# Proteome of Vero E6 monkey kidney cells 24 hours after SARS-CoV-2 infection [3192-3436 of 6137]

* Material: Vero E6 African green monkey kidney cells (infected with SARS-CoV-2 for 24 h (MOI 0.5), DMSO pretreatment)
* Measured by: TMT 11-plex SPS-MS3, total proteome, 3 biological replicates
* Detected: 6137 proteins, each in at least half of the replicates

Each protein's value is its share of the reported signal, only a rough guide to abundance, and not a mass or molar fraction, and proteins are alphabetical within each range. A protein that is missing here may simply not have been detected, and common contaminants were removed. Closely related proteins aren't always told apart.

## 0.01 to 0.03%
* A0A0D9QW82, GLOBIN domain-containing protein
* A0A0D9R7N4, SMC_N domain-containing protein
* A0A0D9R891, CTP_transf_like domain-containing protein
* A0A0D9RQM4, UBIQUITIN_CONJUGAT_2 domain-containing protein
* A0A0D9S1X2, Uncharacterized protein
* A0A0D9SDU6, Abhydrolase_2 domain-containing protein
* AAGAB, Alpha and gamma adaptin binding protein
* ABCB7, ATP binding cassette subfamily B member 7
* ABRACL, ABRA C-terminal like
* ABT1, Activator of basal transcription 1
* ACOX1, Acyl-coenzyme A oxidase
* ACSL1, Acyl-CoA synthetase long chain family member 1
* ADAM17, ADAM metallopeptidase domain 17
* AMACR, Alpha-methylacyl-CoA racemase
* ANXA7, Annexin
* APP, Amyloid beta precursor protein
* ARFIP2, ADP ribosylation factor interacting protein 2
* ARHGEF7, Rho guanine nucleotide exchange factor 7
* ARID4B, AT-rich interaction domain 4B
* ARL6, ADP ribosylation factor like GTPase 6
* ARMC1, Armadillo repeat-containing protein 1
* ASCC1, Activating signal cointegrator 1 complex subunit 1
* BCAT2, Branched-chain-amino-acid aminotransferase
* BCKDHB, Branched chain keto acid dehydrogenase E1 subunit beta
* BCL2L1, BCL2 like 1
* BRD8, Bromodomain containing 8
* CASP8, Caspase 8
* CFAP20, Cilia and flagella associated protein 20
* CFAP298, Cilia and flagella associated protein 298
* CHMP3, Charged multivesicular body protein 3
* CHTOP, Chromatin target of PRMT1
* CLCC1, Chloride channel CLIC-like protein 1
* CNOT2, CCR4-NOT transcription complex subunit 2
* COIL, Coilin
* COL7A1, Collagen type VII alpha 1 chain
* COQ9, Ubiquinone biosynthesis protein
* CPNE1, Copine 1
* CSRP2, Cysteine and glycine rich protein 2
* CXorf56, Chromosome X open reading frame 56
* DCAF6, DDB1 and CUL4 associated factor 6
* DIABLO, Diablo IAP-binding mitochondrial protein
* DKC1, Dyskerin pseudouridine synthase 1
* DNAJC11, DnaJ heat shock protein family (Hsp40) member C11
* EIF2B5, Eukaryotic translation initiation factor 2B subunit epsilon
* EIPR1, EARP complex and GARP complex interacting protein 1
* EMC3, ER membrane protein complex subunit 3
* ENPP4, Ectonucleotide pyrophosphatase/phosphodiesterase 4
* EPHA7, EPH receptor A7
* EPS8L2, EPS8 like 2
* FAIM, Fas apoptotic inhibitory molecule
* FARS2, Phenylalanyl-tRNA synthetase 2, mitochondrial
* FHOD1, Formin homology 2 domain containing 1
* FKBP7, Peptidylprolyl isomerase
* FUBP3, Far upstream element binding protein 3
* GLUL, Glutamine synthetase
* GMPPB, GDP-mannose pyrophosphorylase B
* GRHPR, Glyoxylate and hydroxypyruvate reductase
* GTF2E1, General transcription factor IIE subunit 1
* HNF1B, HNF1 homeobox B
* HOOK1, Hook microtubule tethering protein 1
* IAH1, Isoamyl acetate hydrolyzing esterase 1 (putative)
* INTS7, Integrator complex subunit 7
* IRF2BP1, Interferon regulatory factor 2 binding protein 1
* LSM8, U6 snRNA-associated Sm-like protein LSm8
* MFN2, Mitofusin 2
* MPHOSPH10, U3 small nucleolar ribonucleoprotein protein MPP10
* MPP5, Membrane palmitoylated protein 5
* MRPL57, Mitochondrial ribosomal protein L57
* NAGA, Alpha-galactosidase
* NDC1, NDC1 transmembrane nucleoporin
* NIP7, 60S ribosome subunit biogenesis protein NIP7 homolog
* NLN, Neurolysin
* NOP10, NOP10 ribonucleoprotein
* NSMCE1, NSE1 homolog, SMC5-SMC6 complex component
* NSMCE2, NSE2 (MMS21) homolog, SMC5-SMC6 complex SUMO ligase
* OS9, OS9 endoplasmic reticulum lectin
* PARL, Rhomboid domain-containing protein
* PBDC1, Polysaccharide biosynthesis domain containing 1
* PBRM1, Polybromo 1
* PDS5B, PDS5 cohesin associated factor B
* PHLDB2, Pleckstrin homology like domain family B member 2
* PLEKHA2, Pleckstrin homology domain containing A2
* PNPLA6, Patatin like phospholipase domain containing 6
* POLR2L, RNA polymerase II subunit L
* PRKAG1, Protein kinase AMP-activated non-catalytic subunit gamma 1
* PRPS1, Ribose-phosphate pyrophosphokinase 1
* PSAT1, Phosphoserine aminotransferase
* QRICH1, Glutamine rich 1
* RAB11FIP1, RAB11 family interacting protein 1
* RAB23, RAB23, member RAS oncogene family
* RAB34, RAB34, member RAS oncogene family
* RAB8B, RAB8B, member RAS oncogene family
* RABEP2, Rabaptin, RAB GTPase binding effector protein 2
* RASA2, RAS p21 protein activator 2
* RBBP5, RB binding protein 5, histone lysine methyltransferase complex subunit
* RBM10, RNA binding motif protein 10
* RBM47, RNA binding motif protein 47
* RCL1, RNA terminal phosphate cyclase like 1
* RECQL, RecQ like helicase
* REEP4, Receptor expression-enhancing protein
* RNF146, Ring finger protein 146
* RSRC1, Arginine and serine rich coiled-coil 1
* RTL8C, Retrotransposon Gag like 8C
* SFXN1, Sidoreflexin
* SHARPIN, SHANK associated RH domain interactor
* SLC4A4, Anion exchange protein
* SLC8A1, Solute carrier family 8 member A1
* SLU7, SLU7 homolog, splicing factor
* SMAD2, Mothers against decapentaplegic homolog
* SMC6, Structural maintenance of chromosomes 6
* SMG6, SMG6 nonsense mediated mRNA decay factor
* SNRNP27, Small nuclear ribonucleoprotein U4/U6.U5 subunit 27
* SPAG1, Sperm associated antigen 1
* SS18, SS18 subunit of BAF chromatin remodeling complex
* STOML2, Stomatin like 2
* STX18, Syntaxin 18
* STX3, Syntaxin 3
* TBCB, Tubulin folding cofactor B
* TBRG4, Transforming growth factor beta regulator 4
* TDRD7, Tudor domain containing 7
* TMEM177, Transmembrane protein 177
* TRIAP1, TP53 regulated inhibitor of apoptosis 1
* TSPAN8, Tetraspanin 8
* UBE2NL, UBIQUITIN_CONJUGAT_2 domain-containing protein
* UBE2R2, Ubiquitin conjugating enzyme E2 R2
* UBQLN3, Ubiquilin 3
* VPS11, Vacuolar protein sorting-associated protein 11 homolog
* VPS26C, VPS26 endosomal protein sorting factor C
* VTI1A, Vesicle transport through interaction with t-SNAREs 1A
* WDR12, Ribosome biogenesis protein WDR12
* WDR36, WD repeat domain 36
* WDR4, tRNA (guanine-N(7)-)-methyltransferase non-catalytic subunit WDR4
* WIPF2, WAS/WASL interacting protein family member 2
* ZCCHC8, Zinc finger CCHC-type containing 8
* ZFP36L1, ZFP36 ring finger protein like 1
* ZZEF1, Zinc finger ZZ-type and EF-hand domain containing 1

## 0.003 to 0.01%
* A0A0D9RL54, MICOS complex subunit
* A0A0D9RXH8, ATPase dynein-related AAA domain-containing protein
* A0A0D9S5Z0, Protein phosphatase 6 regulatory subunit 1
* A0A0D9S9R6, COX6C domain-containing protein
* A0A0D9SAH8, Ragulator complex protein LAMTOR3
* A0A0D9SB63, ATP synthase subunit
* A0A0D9SB97, 60S ribosomal protein L36
* A0A0D9SD95, Aldo_ket_red domain-containing protein
* A0A0D9SDN3, UDENN domain-containing protein
* A0A0D9SDV2, Large ribosomal subunit protein uL30
* ACTR8, Actin-related protein 8
* AIFM2, Apoptosis inducing factor mitochondria associated 2
* ANAPC2, Anaphase promoting complex subunit 2
* ARHGAP35, Rho GTPase activating protein 35
* ATG12, Ubiquitin-like protein ATG12
* ATP6AP1, ATPase H+ transporting accessory protein 1
* BDH2, 3-hydroxybutyrate dehydrogenase 2
* BIN1, Bridging integrator 1
* BSG, Basigin (Ok blood group)
* C11orf68, Chromosome 11 open reading frame 68
* CENPV, Centromere protein V
* CHD1, Chromodomain helicase DNA binding protein 1
* CLPB, ClpB homolog, mitochondrial AAA ATPase chaperonin
* CMAS, Cytidine monophosphate N-acetylneuraminic acid synthetase
* CUL5, Cullin 5
* CYB5A, Cytochrome b5 type A
* DAP3, Death associated protein 3
* DAPK1, Death associated protein kinase 1
* DCDC2, Doublecortin domain containing 2
* DHDH, Dihydrodiol dehydrogenase
* DIDO1, Death inducer-obliterator 1
* DPCD, Deleted in primary ciliary dyskinesia homolog (mouse)
* DUS2, Dihydrouridine synthase 2
* DYNLT1, Dynein light chain Tctex-type 1
* EEF2K, Eukaryotic elongation factor 2 kinase
* EIF2AK2, Eukaryotic translation initiation factor 2 alpha kinase 2
* EMC2, ER membrane protein complex subunit 2
* EPHX2, Epoxide hydrolase 2
* ETHE1, ETHE1 persulfide dioxygenase
* EXOC8, Exocyst complex component 8
* FANCI, FA complementation group I
* FTSJ1, Putative tRNA (cytidine(32)/guanosine(34)-2'-O)-methyltransferase
* GADD45GIP1, GADD45G interacting protein 1
* GATC, Glutamyl-tRNA(Gln) amidotransferase subunit C, mitochondrial
* GIGYF2, GRB10 interacting GYF protein 2
* GIT2, GIT ArfGAP 2
* GLMN, Glomulin, FKBP associated protein
* H6PD, Hexose-6-phosphate dehydrogenase/glucose 1-dehydrogenase
* HUS1, Checkpoint protein
* ILVBL, IlvB acetolactate synthase like
* ISCA2, Iron-sulfur cluster assembly 2
* LAMTOR1, Late endosomal/lysosomal adaptor, MAPK and MTOR activator 1
* LANCL1, LanC like 1
* LARS2, Leucyl-tRNA synthetase 2, mitochondrial
* LIG1, DNA ligase
* LRRC15, Leucine rich repeat containing 15
* LZTFL1, Leucine zipper transcription factor like 1
* MANF, Mesencephalic astrocyte derived neurotrophic factor
* MDP1, Magnesium dependent phosphatase 1
* ME1, Malic enzyme
* MIEN1, Migration and invasion enhancer 1
* MKRN2, Makorin ring finger protein 2
* MPP1, Membrane palmitoylated protein 1
* MROH1, Maestro heat like repeat family member 1
* NDUFB11, NADH:ubiquinone oxidoreductase subunit B11
* NGLY1, N-glycanase 1
* ORC3, Origin recognition complex subunit 3
* OSGEP, Probable tRNA N6-adenosine threonylcarbamoyltransferase
* PENK, Proenkephalin
* PEX19, Peroxisomal biogenesis factor 19
* PEX5, Peroxisomal biogenesis factor 5
* PGRMC1, Progesterone receptor membrane component 1
* PPP4R1, Protein phosphatase 4 regulatory subunit 1
* PRAF2, PRA1 family protein
* PRKCD, Protein kinase C delta type
* PUS7, Pseudouridine synthase 7
* RABL3, RAB, member of RAS oncogene family like 3
* RB1CC1, RB1 inducible coiled-coil 1
* RBM42, RNA binding motif protein 42
* RBM5, RNA binding motif protein 5
* RGS3, Regulator of G protein signaling 3
* RPP30, Ribonuclease P/MRP subunit p30
* RPS6KB1, Ribosomal protein S6 kinase
* RRM2B, Ribonucleotide reductase regulatory TP53 inducible subunit M2B
* SLC4A8, Anion exchange protein
* SLFN5, Schlafen family member 5
* SNRPB2, Small nuclear ribonucleoprotein polypeptide B2
* SNX7, Sorting nexin 7
* SPATS2, Spermatogenesis associated serine rich 2
* SRGAP2, SLIT-ROBO Rho GTPase-activating protein 2
* STAM2, Signal transducing adaptor molecule 2
* STX12, Syntaxin 12
* STXBP6, Syntaxin binding protein 6
* SUPV3L1, Suv3 like RNA helicase
* TIPRL, TOR signaling pathway regulator
* TNFAIP3, TNF alpha induced protein 3
* TRAF3IP1, TRAF3 interacting protein 1
* TRIOBP, TRIO and F-actin binding protein
* TSC22D1, TSC22 domain family member 1
* UBE2E1, Ubiquitin conjugating enzyme E2 E1
* VARS2, Valyl-tRNA synthetase 2, mitochondrial
* VGF, VGF nerve growth factor inducible
* VPS26B, VPS26, retromer complex component B
* WASHC3, WASH complex subunit 3
* WBP2, WW domain binding protein 2
* YBX1, Y-box binding protein 1
* ZC3H7A, Zinc finger CCCH-type containing 7A
* ZFYVE21, Zinc finger FYVE-type containing 21
* ZGPAT, Zinc finger CCCH-type and G-patch domain containing